## epmB – L-lysine 2,3-aminomutase in Escherichia coli

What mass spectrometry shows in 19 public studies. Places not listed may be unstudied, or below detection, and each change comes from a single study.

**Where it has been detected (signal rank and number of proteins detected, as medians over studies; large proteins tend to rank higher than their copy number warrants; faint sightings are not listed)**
  cultured cells (Escherichia coli with Escherichia phage hildybeyeler): #170 of 2400 (1 study)
  cultured cells (Escherichia coli with Escherichia virus T7): #1300 of 2700 (1 study)
  cultured cells: #1300 of 2200 (11 studies, middle half 1200 to 1400)
  biofilm: #1500 of 2400 (1 study)

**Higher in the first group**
  90 min outgrowth vs stationary phase (0 min) [Escherichia coli K-12 cells growing in LB]: quantified only in 90 min (n=2)
  early stationary phase vs exponential phase [OOPS interphase (protein-RNA adducts) from UV-cross-linked Escherichia coli K-12 DH5α cells grown in M9LB medium]: 1.8x (n=3)
  5x rnpA49 amplification vs rnpA49 parent, both at 40 C [Escherichia coli K-12 MG1655 cultures]: 1.9x (n=2)

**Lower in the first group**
  editing-deficient IleRS vs wild-type IleRS, both with clpB deletion and valine added [Escherichia coli K-12 cells]: 3x (n=4)
  valine added vs no addition, editing-deficient IleRS with clpB deletion [Escherichia coli K-12 cells]: 2.9x (n=4)
  valine added vs no addition, editing-deficient IleRS [Escherichia coli K-12 cells]: 3.7x (n=4)
  norvaline added vs no addition, editing-deficient IleRS [Escherichia coli K-12 cells]: 4.6x (n=4)
  early stationary phase vs exponential phase [Escherichia coli K-12 DH5α cells grown in M9LB medium]: 2.3x (n=3)
  nitroxoline-resistant mutant M1 vs wild type [Escherichia coli ATCC 25922 grown to early stationary phase in Mueller-Hinton broth]: 2.2x (n=4)
  Resc4 expression vs natural metC expression [soluble fraction of E. coli delta metC cells grown in minimal medium to stationary phase]: 2x (n=3)